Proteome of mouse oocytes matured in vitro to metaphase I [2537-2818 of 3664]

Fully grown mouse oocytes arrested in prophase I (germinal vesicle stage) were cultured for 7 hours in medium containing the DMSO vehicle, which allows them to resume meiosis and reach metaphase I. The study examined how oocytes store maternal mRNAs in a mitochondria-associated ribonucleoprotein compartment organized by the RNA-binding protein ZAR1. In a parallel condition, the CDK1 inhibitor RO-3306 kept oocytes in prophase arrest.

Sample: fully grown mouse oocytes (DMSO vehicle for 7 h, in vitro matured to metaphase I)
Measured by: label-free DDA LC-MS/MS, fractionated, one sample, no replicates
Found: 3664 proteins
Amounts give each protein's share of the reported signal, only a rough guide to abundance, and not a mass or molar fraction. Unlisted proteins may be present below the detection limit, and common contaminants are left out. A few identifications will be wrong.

| rank | gene | accession | protein name | amount (ppm) |
| --- | --- | --- | --- | --- |
| 2537 | Mta1 | Q8K4B0 | Metastasis-associated protein MTA1 | 14 |
| 2538 | Myo9b | Q9QY06 | Unconventional myosin-IXb | 14 |
| 2539 | Gkap1 | Q9JMB0 | G kinase-anchoring protein 1 | 14 |
| 2540 | Bmpr2 | O35607 | Bone morphogenetic protein receptor type-2 | 14 |
| 2541 | Strn4 | P58404 | Striatin-4 | 14 |
| 2542 | Dhx36 | Q8VHK9 | ATP-dependent DNA/RNA helicase DHX36 | 14 |
| 2543 | Rps6ka6 | Q7TPS0 | Ribosomal protein S6 kinase alpha-6 | 14 |
| 2544 | Afg3l1 | Q920A7 | Mitochondrial inner membrane m-AAA protease component AFG3L1 | 14 |
| 2545 | Ctsb | P10605 | Cathepsin B | 14 |
| 2546 | Rbm26 | Q6NZN0 | RNA-binding protein 26 | 14 |
| 2547 | Cdc5l | Q6A068 | Cell division cycle 5-like protein | 14 |
| 2548 | Nup58 | Q8R332 | Nucleoporin p58/p45 | 14 |
| 2549 | Ewsr1 | Q61545 | RNA-binding protein EWS | 14 |
| 2550 | Mrps27 | Q8BK72 | Small ribosomal subunit protein mS27 | 14 |
| 2551 | Ppwd1 | Q8CEC6 | Peptidylprolyl isomerase domain and WD repeat-containing protein 1 | 14 |
| 2552 | Xpo5 | Q924C1 | Exportin-5 | 14 |
| 2553 | Exosc7 | Q9D0M0 | Exosome complex exonuclease RRP42 | 14 |
| 2554 | Pusl1 | A2ADA5 | tRNA pseudouridine synthase-like 1 | 14 |
| 2555 | Polrmt | Q8BKF1 | DNA-directed RNA polymerase, mitochondrial | 14 |
| 2556 | Igf1r | Q60751 | Insulin-like growth factor 1 receptor | 14 |
| 2557 | Abl2 | Q4JIM5 | Tyrosine-protein kinase ABL2 | 14 |
| 2558 | RTRAF | Q9CQE8 | RNA transcription, translation and transport factor protein | 14 |
| 2559 | Pla2g6 | P97819 | 85/88 kDa calcium-independent phospholipase A2 | 14 |
| 2560 | Atxn2l | Q7TQH0 | Ataxin-2-like protein | 14 |
| 2561 | Lmf2 | Q8C3X8 | Lipase maturation factor 2 | 14 |
| 2562 | Ilkap | Q8R0F6 | Integrin-linked kinase-associated serine/threonine phosphatase 2C | 14 |
| 2563 | Snrpa1 | P57784 | U2 small nuclear ribonucleoprotein A' | 14 |
| 2564 | Cdk11b | P24788 | Cyclin-dependent kinase 11B | 14 |
| 2565 | Ugdh | O70475 | UDP-glucose 6-dehydrogenase | 14 |
| 2566 | Alg2 | Q9DBE8 | Alpha-1,3/1,6-mannosyltransferase ALG2 | 14 |
| 2567 | Dctpp1 | Q9QY93 | dCTP pyrophosphatase 1 | 14 |
| 2568 | Mtfr1 | Q99MB2 | Mitochondrial fission regulator 1 | 14 |
| 2569 | Kat14 | Q8CID0 | Cysteine-rich protein 2-binding protein | 14 |
| 2570 | Abcb9 | Q9JJ59 | ABC-type oligopeptide transporter ABCB9 | 14 |
| 2571 | Brcc3 | P46737 | Lys-63-specific deubiquitinase BRCC36 | 14 |
| 2572 | Mob1b/Mob1a | Q8BPB0 | MOB kinase activator 1B | 13 |
| 2573 | Txnrd3 | Q99MD6 | Thioredoxin reductase 3 | 13 |
| 2574 | Dhx57 | Q6P5D3 | Putative ATP-dependent RNA helicase DHX57 | 13 |
| 2575 | Sccpdh | Q8R127 | Saccharopine dehydrogenase-like oxidoreductase | 13 |
| 2576 | Lrrc40 | Q9CRC8 | Leucine-rich repeat-containing protein 40 | 13 |
| 2577 | B3glct | Q8BHT6 | Beta-1,3-glucosyltransferase | 13 |
| 2578 | Ppif | Q99KR7 | Peptidyl-prolyl cis-trans isomerase F, mitochondrial | 13 |
| 2579 | Tmem30a | Q8VEK0 | Cell cycle control protein 50A | 13 |
| 2580 | Wdr7 | Q920I9 | WD repeat-containing protein 7 | 13 |
| 2581 | Reep4 | Q8K072 | Receptor expression-enhancing protein 4 | 13 |
| 2582 | Sgf29 | Q9DA08 | SAGA-associated factor 29 | 13 |
| 2583 | Slc4a2 | P13808 | Anion exchange protein 2 | 13 |
| 2584 | Vrtn | Q3SYK4 | Vertnin | 13 |
| 2585 | Trappc2l | Q9JME7 | Trafficking protein particle complex subunit 2-like protein | 13 |
| 2586 | Tmem63b | Q3TWI9 | Mechanosensitive cation channel TMEM63B | 13 |
| 2587 | Derl2 | Q8BNI4 | Derlin-2 | 13 |
| 2588 | Rab3ip | Q68EF0 | Rab-3A-interacting protein | 13 |
| 2589 | Oga | Q9EQQ9 | Protein O-GlcNAcase | 13 |
| 2590 | Ston2 | Q8BZ60 | Stonin-2 | 13 |
| 2591 | Mmab | Q9D273 | Corrinoid adenosyltransferase MMAB | 13 |
| 2592 | Prmt7 | Q922X9 | Protein arginine N-methyltransferase 7 | 13 |
| 2593 | Ttc33 | Q9D6K7 | Tetratricopeptide repeat protein 33 | 13 |
| 2594 | Ankrd27 | Q3UMR0 | Ankyrin repeat domain-containing protein 27 | 13 |
| 2595 | Larp7 | Q05CL8 | La-related protein 7 | 13 |
| 2596 | Ndufs6 | P52503 | NADH dehydrogenase [ubiquinone] iron-sulfur protein 6, mitochondrial | 13 |
| 2597 | Vps51 | Q3UVL4 | Vacuolar protein sorting-associated protein 51 homolog | 13 |
| 2598 | Dnaaf5 | B9EJR8 | Dynein axonemal assembly factor 5 | 13 |
| 2599 | Cpox | P36552 | Oxygen-dependent coproporphyrinogen-III oxidase, mitochondrial | 13 |
| 2600 | Agpat1 | O35083 | 1-acyl-sn-glycerol-3-phosphate acyltransferase alpha | 13 |
| 2601 | Kif20a | P97329 | Kinesin-like protein KIF20A | 13 |
| 2602 | Slc39a6 | Q8C145 | Zinc transporter ZIP6 | 13 |
| 2603 | Pdxk | Q8K183 | Pyridoxal kinase | 13 |
| 2604 | Gja4 | P28235 | Gap junction alpha-4 protein | 13 |
| 2605 | Itm2b | O89051 | Integral membrane protein 2B | 13 |
| 2606 | Cog3 | Q8CI04 | Conserved oligomeric Golgi complex subunit 3 | 13 |
| 2607 | Pnpla6 | Q3TRM4 | Patatin-like phospholipase domain-containing protein 6 | 13 |
| 2608 | Skt | A2AQ25 | Sickle tail protein | 13 |
| 2609 | Pex3 | Q9QXY9 | Peroxisomal biogenesis factor 3 | 13 |
| 2610 | Ppp6r2 | Q8R3Q2 | Serine/threonine-protein phosphatase 6 regulatory subunit 2 | 13 |
| 2611 | Dennd11 | Q3UHG7 | DENN domain-containing protein 11 | 13 |
| 2612 | Galt | Q03249 | Galactose-1-phosphate uridylyltransferase | 13 |
| 2613 | Slc15a4 | Q91W98 | Solute carrier family 15 member 4 | 13 |
| 2614 | Nlrp4c | Q3TKR3 | NACHT, LRR and PYD domains-containing protein 4C | 13 |
| 2615 | Stx8 | O88983 | Syntaxin-8 | 13 |
| 2616 | Rcan3 | Q9JKK0 | Calcipressin-3 | 13 |
| 2617 | Cdc123 | Q8CII2 | Translation initiation factor eIF2 assembly protein | 13 |
| 2618 | Wee2 | Q66JT0 | Wee1-like protein kinase 2 | 13 |
| 2619 | Flad1 | Q8R123 | FAD synthase | 13 |
| 2620 | Cert1 | Q9EQG9 | Ceramide transfer protein | 13 |
| 2621 | Lpcat3 | Q91V01 | Lysophospholipid acyltransferase 5 | 13 |
| 2622 | Cog7 | Q3UM29 | Conserved oligomeric Golgi complex subunit 7 | 13 |
| 2623 | Leo1 | Q5XJE5 | RNA polymerase-associated protein LEO1 | 13 |
| 2624 | Yap1 | P46938 | Transcriptional coactivator YAP1 | 13 |
| 2625 | Vnn1 | Q9Z0K8 | Pantetheinase | 13 |
| 2626 | Shmt1 | P50431 | Serine hydroxymethyltransferase, cytosolic | 13 |
| 2627 | Inpp5f | Q8CDA1 | Phosphatidylinositide phosphatase SAC2 | 13 |
| 2628 | Cstb | Q62426 | Cystatin-B | 13 |
| 2629 | Paf1 | Q8K2T8 | RNA polymerase II-associated factor 1 homolog | 13 |
| 2630 | Trappc13 | Q3TIR1 | Trafficking protein particle complex subunit 13 | 13 |
| 2631 | Angel1 | Q8VCU0 | Protein angel homolog 1 | 13 |
| 2632 | Sytl4 | Q9R0Q1 | Synaptotagmin-like protein 4 | 13 |
| 2633 | Tmem59 | Q9QY73 | Transmembrane protein 59 | 13 |
| 2634 | Zdhhc13 | Q9CWU2 | Palmitoyltransferase ZDHHC13 | 13 |
| 2635 | Elp2 | Q91WG4 | Elongator complex protein 2 | 13 |
| 2636 | Osbpl9 | A2A8Z1 | Oxysterol-binding protein-related protein 9 | 13 |
| 2637 | Mtco1 | P00397 | Cytochrome c oxidase subunit 1 | 13 |
| 2638 | Reps1 | O54916 | RalBP1-associated Eps domain-containing protein 1 | 13 |
| 2639 | Sco2 | Q8VCL2 | Protein SCO2 homolog, mitochondrial | 13 |
| 2640 | Lig4 | Q8BTF7 | DNA ligase 4 | 13 |
| 2641 | Wdr53 | Q9DB94 | WD repeat-containing protein 53 | 13 |
| 2642 | Vps39 | Q8R5L3 | Vam6/Vps39-like protein | 13 |
| 2643 | Chtf18 | Q8BIW9 | Chromosome transmission fidelity protein 18 homolog | 13 |
| 2644 | Ctnnbl1 | Q9CWL8 | Beta-catenin-like protein 1 | 13 |
| 2645 | Fzr1 | Q9R1K5 | Fizzy-related protein homolog | 12 |
| 2646 | Grsf1 | Q8C5Q4 | G-rich sequence factor 1 | 12 |
| 2647 | Kcmf1 | Q80UY2 | E3 ubiquitin-protein ligase KCMF1 | 12 |
| 2648 | Anapc2 | Q8BZQ7 | Anaphase-promoting complex subunit 2 | 12 |
| 2649 | Gpatch11 | Q3UFS4 | G patch domain-containing protein 11 | 12 |
| 2650 | Exosc4 | Q921I9 | Exosome complex component RRP41 | 12 |
| 2651 | Hnrnpdl | Q9Z130 | Heterogeneous nuclear ribonucleoprotein D-like | 12 |
| 2652 | Hmga2 | P52927 | High mobility group protein HMGI-C | 12 |
| 2653 | Ttyh2 | Q3TH73 | Protein tweety homolog 2 | 12 |
| 2654 | Lrrc57 | Q9D1G5 | Leucine-rich repeat-containing protein 57 | 12 |
| 2655 | Uxs1 | Q91XL3 | UDP-glucuronic acid decarboxylase 1 | 12 |
| 2656 | Etfdh | Q921G7 | Electron transfer flavoprotein-ubiquinone oxidoreductase, mitochondrial | 12 |
| 2657 | Sort1 | Q6PHU5 | Sortilin | 12 |
| 2658 | Rbm17 | Q8JZX4 | Splicing factor 45 | 12 |
| 2659 | Upf2 | A2AT37 | Regulator of nonsense transcripts 2 | 12 |
| 2660 | Unc45a | Q99KD5 | Protein unc-45 homolog A | 12 |
| 2661 | Ranbp3 | Q9CT10 | Ran-binding protein 3 | 12 |
| 2662 | Cnot8 | Q9D8X5 | CCR4-NOT transcription complex subunit 8 | 12 |
| 2663 | Lsm12 | Q9D0R8 | Protein LSM12 | 12 |
| 2664 | Pnpt1 | Q8K1R3 | Polyribonucleotide nucleotidyltransferase 1, mitochondrial | 12 |
| 2665 | Rint1 | Q8BZ36 | RAD50-interacting protein 1 | 12 |
| 2666 | Pak2 | Q8CIN4 | Serine/threonine-protein kinase PAK 2 | 12 |
| 2667 | Bdh1 | Q80XN0 | D-beta-hydroxybutyrate dehydrogenase, mitochondrial | 12 |
| 2668 | Xrcc4 | Q924T3 | DNA repair protein XRCC4 | 12 |
| 2669 | Stk25 | Q9Z2W1 | Serine/threonine-protein kinase 25 | 12 |
| 2670 | Tmem72 | Q8C3K5 | Transmembrane protein 72 | 12 |
| 2671 | Ica1 | P97411 | Islet cell autoantigen 1 | 12 |
| 2672 | Hint2 | Q9D0S9 | Adenosine 5'-monophosphoramidase HINT2 | 12 |
| 2673 | Tmem14c | Q9CQN6 | Transmembrane protein 14C | 12 |
| 2674 | Exosc9 | Q9JHI7 | Exosome complex component RRP45 | 12 |
| 2675 | Dym | Q8CHY3 | Dymeclin | 12 |
| 2676 | Wdr81 | Q5ND34 | WD repeat-containing protein 81 | 12 |
| 2677 | Med4 | Q9CQA5 | Mediator of RNA polymerase II transcription subunit 4 | 12 |
| 2678 | Mcu | Q3UMR5 | Calcium uniporter protein, mitochondrial | 12 |
| 2679 | Senp8 | Q9D2Z4 | Sentrin-specific protease 8 | 12 |
| 2680 | Rogdi | Q3TDK6 | Protein rogdi homolog | 12 |
| 2681 | Stard7 | Q8R1R3 | StAR-related lipid transfer protein 7, mitochondrial | 12 |
| 2682 | Steap3 | Q8CI59 | Metalloreductase STEAP3 | 12 |
| 2683 | Nudt3 | Q9JI46 | Diphosphoinositol polyphosphate phosphohydrolase 1 | 12 |
| 2684 | Snf8 | Q9CZ28 | Vacuolar-sorting protein SNF8 | 12 |
| 2685 | Ago2 | Q8CJG0 | Protein argonaute-2 | 12 |
| 2686 | Gsk3a | Q2NL51 | Glycogen synthase kinase-3 alpha | 12 |
| 2687 | Tmx1 | Q8VBT0 | Thioredoxin-related transmembrane protein 1 | 12 |
| 2688 | Hmbs | P22907 | Porphobilinogen deaminase | 12 |
| 2689 | Sdcbp2 | Q99JZ0 | Syntenin-2 | 12 |
| 2690 | Pold1 | P52431 | DNA polymerase delta catalytic subunit | 12 |
| 2691 | Mogs | Q80UM7 | Mannosyl-oligosaccharide glucosidase | 12 |
| 2692 | Sympk | Q80X82 | Symplekin | 12 |
| 2693 | Polr2b | Q8CFI7 | DNA-directed RNA polymerase II subunit RPB2 | 12 |
| 2694 | Ythdf3 | Q8BYK6 | YTH domain-containing family protein 3 | 12 |
| 2695 | Slc38a3 | Q9DCP2 | Sodium-coupled neutral amino acid transporter 3 | 12 |
| 2696 | Pld1 | Q9Z280 | Phospholipase D1 | 12 |
| 2697 | Far1 | Q922J9 | Fatty acyl-CoA reductase 1 | 12 |
| 2698 | Rbm14 | Q8C2Q3 | RNA-binding protein 14 | 12 |
| 2699 | Chic2 | Q9D9G3 | Cysteine-rich hydrophobic domain-containing protein 2 | 12 |
| 2700 | Bag1 | Q60739 | BAG family molecular chaperone regulator 1 | 12 |
| 2701 | Edrf1 | Q6GQV7 | Erythroid differentiation-related factor 1 | 12 |
| 2702 | Ube2j1 | Q9JJZ4 | Ubiquitin-conjugating enzyme E2 J1 | 12 |
| 2703 | Klc2 | O88448 | Kinesin light chain 2 | 12 |
| 2704 | Fv4 | P10404 | MLV-related proviral Env polyprotein | 12 |
| 2705 | Gins4 | Q99LZ3 | DNA replication complex GINS protein SLD5 | 12 |
| 2706 | B4galt2 | Q9Z2Y2 | Beta-1,4-galactosyltransferase 2 | 12 |
| 2707 | Gins1 | Q9CZ15 | DNA replication complex GINS protein PSF1 | 12 |
| 2708 | Chuk | Q60680 | Inhibitor of nuclear factor kappa-B kinase subunit alpha | 12 |
| 2709 | Matr3 | Q8K310 | Matrin-3 | 12 |
| 2710 | Htatip2 | Q9Z2G9 | Protein HTATIP2 | 12 |
| 2711 | Ptpn6 | P29351 | Tyrosine-protein phosphatase non-receptor type 6 | 12 |
| 2712 | Pofut1 | Q91ZW2 | GDP-fucose protein O-fucosyltransferase 1 | 12 |
| 2713 | Apip | Q9WVQ5 | Methylthioribulose-1-phosphate dehydratase | 12 |
| 2714 | Pfdn5 | Q9WU28 | Prefoldin subunit 5 | 12 |
| 2715 | Bsdc1 | Q80Y55 | BSD domain-containing protein 1 | 12 |
| 2716 | Celf2 | Q9Z0H4 | CUGBP Elav-like family member 2 | 12 |
| 2717 | Ppcs | Q8VDG5 | Phosphopantothenate--cysteine ligase | 12 |
| 2718 | Tkfc | Q8VC30 | Triokinase/FMN cyclase | 12 |
| 2719 | Trip4 | Q9QXN3 | Activating signal cointegrator 1 | 12 |
| 2720 | Dgke | Q9R1C6 | Diacylglycerol kinase epsilon | 12 |
| 2721 | Cnpy2 | Q9QXT0 | Protein canopy homolog 2 | 12 |
| 2722 | Mfsd1 | Q9DC37 | Lysosomal dipeptide transporter MFSD1 | 12 |
| 2723 | Dkc1 | Q9ESX5 | H/ACA ribonucleoprotein complex subunit DKC1 | 12 |
| 2724 | Ect2 | Q07139 | Protein ECT2 | 12 |
| 2725 | Atg9a | Q68FE2 | Autophagy-related protein 9A | 12 |
| 2726 | Pepd | Q11136 | Xaa-Pro dipeptidase | 12 |
| 2727 | Ldha | P06151 | L-lactate dehydrogenase A chain | 12 |
| 2728 | Kif5b | Q61768 | Kinesin-1 heavy chain | 11 |
| 2729 | Glyr1 | Q922P9 | Cytokine-like nuclear factor N-PAC | 11 |
| 2730 | Map3k20 | Q9ESL4 | Mitogen-activated protein kinase kinase kinase 20 | 11 |
| 2731 | Cep72 | Q9D3R3 | Centrosomal protein of 72 kDa | 11 |
| 2732 | Fbln1 | Q08879 | Fibulin-1 | 11 |
| 2733 | Pycr2 | Q922Q4 | Pyrroline-5-carboxylate reductase 2 | 11 |
| 2734 | Otud6b | Q8K2H2 | Deubiquitinase OTUD6B | 11 |
| 2735 | Dynlrb1 | P62627 | Dynein light chain roadblock-type 1 | 11 |
| 2736 | Lnx2 | Q91XL2 | Ligand of Numb protein X 2 | 11 |
| 2737 | Caprin1 | Q60865 | Caprin-1 | 11 |
| 2738 | Tfip11 | Q9ERA6 | Tuftelin-interacting protein 11 | 11 |
| 2739 | Nampt | Q99KQ4 | Nicotinamide phosphoribosyltransferase | 11 |
| 2740 | Cmpk2 | Q3U5Q7 | UMP-CMP kinase 2, mitochondrial | 11 |
| 2741 | Pstpip1 | P97814 | Proline-serine-threonine phosphatase-interacting protein 1 | 11 |
| 2742 | Abraxas2 | Q3TCJ1 | BRISC complex subunit Abraxas 2 | 11 |
| 2743 | Nudcd1 | Q6PIP5 | NudC domain-containing protein 1 | 11 |
| 2744 | Flcn | Q8QZS3 | Folliculin | 11 |
| 2745 | Cwc27 | Q3TKY6 | Spliceosome-associated protein CWC27 homolog | 11 |
| 2746 | Vil1 | Q62468 | Villin-1 | 11 |
| 2747 | Cpa4 | Q6P8K8 | Carboxypeptidase A4 | 11 |
| 2748 | Rmc1 | Q8VC42 | Regulator of MON1-CCZ1 complex | 11 |
| 2749 | Rubcn | Q80U62 | Run domain Beclin-1-interacting and cysteine-rich domain-containing protein | 11 |
| 2750 | Itfg1 | Q99KW9 | T-cell immunomodulatory protein | 11 |
| 2751 | Cox7a2l | Q61387 | Cytochrome c oxidase subunit 7A2-like, mitochondrial | 11 |
| 2752 | Seh1l | Q8R2U0 | Nucleoporin SEH1 | 11 |
| 2753 | Ttc27 | Q8CD92 | Tetratricopeptide repeat protein 27 | 11 |
| 2754 | Khdrbs1 | Q60749 | KH domain-containing, RNA-binding, signal transduction-associated protein 1 | 11 |
| 2755 | Ampd2 | Q9DBT5 | AMP deaminase 2 | 11 |
| 2756 | Gphn | Q8BUV3 | Gephyrin | 11 |
| 2757 | Pspc1 | Q8R326 | Paraspeckle component 1 | 11 |
| 2758 | Oser1 | Q9D722 | Oxidative stress-responsive serine-rich protein 1 | 11 |
| 2759 | Slc26a6 | Q8CIW6 | Solute carrier family 26 member 6 | 11 |
| 2760 | Inppl1 | Q6P549 | Phosphatidylinositol 3,4,5-trisphosphate 5-phosphatase 2 | 11 |
| 2761 | Gapvd1 | Q6PAR5 | GTPase-activating protein and VPS9 domain-containing protein 1 | 11 |
| 2762 | Pls3 | Q99K51 | Plastin-3 | 11 |
| 2763 | Clcn5 | Q9WVD4 | H(+)/Cl(-) exchange transporter 5 | 11 |
| 2764 | Gstz1 | Q9WVL0 | Maleylacetoacetate isomerase | 11 |
| 2765 | Vps53 | Q8CCB4 | Vacuolar protein sorting-associated protein 53 homolog | 11 |
| 2766 | Atg7 | Q9D906 | Ubiquitin-like modifier-activating enzyme ATG7 | 11 |
| 2767 | Orc4 | O88708 | Origin recognition complex subunit 4 | 11 |
| 2768 | Enoph1 | Q8BGB7 | Enolase-phosphatase E1 | 11 |
| 2769 | Entpd1 | P55772 | Ectonucleoside triphosphate diphosphohydrolase 1 | 11 |
| 2770 | Zup1 | Q3T9Z9 | Zinc finger-containing ubiquitin peptidase 1 | 11 |
| 2771 | Btbd10 | Q80X66 | BTB/POZ domain-containing protein 10 | 11 |
| 2772 | Smpd4 | Q6ZPR5 | Sphingomyelin phosphodiesterase 4 | 11 |
| 2773 | Acot2 | Q9QYR9 | Acyl-coenzyme A thioesterase 2, mitochondrial | 11 |
| 2774 | Wdr18 | Q4VBE8 | WD repeat-containing protein 18 | 11 |
| 2775 | Spart | Q8R1X6 | Spartin | 11 |
| 2776 | Rai14 | Q9EP71 | Ankycorbin | 11 |
| 2777 | Mavs | Q8VCF0 | Mitochondrial antiviral-signaling protein | 11 |
| 2778 | Klhdc2 | Q4G5Y1 | Kelch domain-containing protein 2 | 11 |
| 2779 | Pelp1 | Q9DBD5 | Proline-, glutamic acid- and leucine-rich protein 1 | 11 |
| 2780 | Cnot6l | Q8VEG6 | CCR4-NOT transcription complex subunit 6-like | 11 |
| 2781 | Tdrd7 | Q8K1H1 | Tudor domain-containing protein 7 | 11 |
| 2782 | Frmd8 | Q3UFK8 | FERM domain-containing protein 8 | 11 |
| 2783 | Polr2a | P08775 | DNA-directed RNA polymerase II subunit RPB1 | 11 |
| 2784 | Lars2 | Q8VDC0 | Probable leucine--tRNA ligase, mitochondrial | 11 |
| 2785 | Ctnnd1 | P30999 | Catenin delta-1 | 11 |
| 2786 | Slc27a4 | Q91VE0 | Long-chain fatty acid transport protein 4 | 11 |
| 2787 | Rab12 | P35283 | Ras-related protein Rab-12 | 11 |
| 2788 | Clcn7 | O70496 | H(+)/Cl(-) exchange transporter 7 | 11 |
| 2789 | Fdx2 | Q9CPW2 | Ferredoxin-2, mitochondrial | 11 |
| 2790 | Coq3 | Q8BMS4 | Ubiquinone biosynthesis O-methyltransferase, mitochondrial | 11 |
| 2791 | Snrpa | Q62189 | U1 small nuclear ribonucleoprotein A | 11 |
| 2792 | Golt1b | Q9CR60 | Vesicle transport protein GOT1B | 11 |
| 2793 | Nup88 | Q8CEC0 | Nuclear pore complex protein Nup88 | 11 |
| 2794 | Vps50 | Q8CI71 | Syndetin | 11 |
| 2795 | Zfr | O88532 | Zinc finger RNA-binding protein | 11 |
| 2796 | Dctn5 | Q9QZB9 | Dynactin subunit 5 | 11 |
| 2797 | Nfkbib | Q60778 | NF-kappa-B inhibitor beta | 11 |
| 2798 | Lrrc42 | Q8R2U7 | Leucine-rich repeat-containing protein 42 | 11 |
| 2799 | Acin1 | Q9JIX8 | Apoptotic chromatin condensation inducer in the nucleus | 11 |
| 2800 | Map3k4 | O08648 | Mitogen-activated protein kinase kinase kinase 4 | 11 |
| 2801 | Dennd1a | Q8K382 | DENN domain-containing protein 1A | 11 |
| 2802 | Pigu | Q8K358 | GPI-anchor transamidase component PIGU | 11 |
| 2803 | Tdrd5 | Q5VCS6 | Tudor domain-containing protein 5 | 11 |
| 2804 | Ypel5 | P62700 | Protein yippee-like 5 | 11 |
| 2805 | Mrps30 | Q9D0G0 | Large ribosomal subunit protein mL65 | 11 |
| 2806 | Optn | Q8K3K8 | Optineurin | 11 |
| 2807 | Cyp46a1 | Q9WVK8 | Cholesterol 24-hydroxylase | 11 |
| 2808 | Babam1 | Q3UI43 | BRISC and BRCA1-A complex member 1 | 11 |
| 2809 | Abcb8 | Q9CXJ4 | Mitochondrial potassium channel ATP-binding subunit | 11 |
| 2810 | Shb | Q6PD21 | SH2 domain-containing adapter protein B | 11 |
| 2811 | Tmem245 | B1AZA5 | Transmembrane protein 245 | 11 |
| 2812 | Tnpo3 | Q6P2B1 | Transportin-3 | 11 |
| 2813 | Mrpl4 | Q9DCU6 | Large ribosomal subunit protein uL4m | 11 |
| 2814 | Nit1 | Q8VDK1 | Deaminated glutathione amidase | 11 |
| 2815 | Mad1l1 | Q9WTX8 | Mitotic spindle assembly checkpoint protein MAD1 | 11 |
| 2816 | Flot1 | O08917 | Flotillin-1 | 11 |
| 2817 | Fuca1 | Q99LJ1 | Tissue alpha-L-fucosidase | 11 |
| 2818 | Nudcd2 | Q9CQ48 | NudC domain-containing protein 2 | 11 |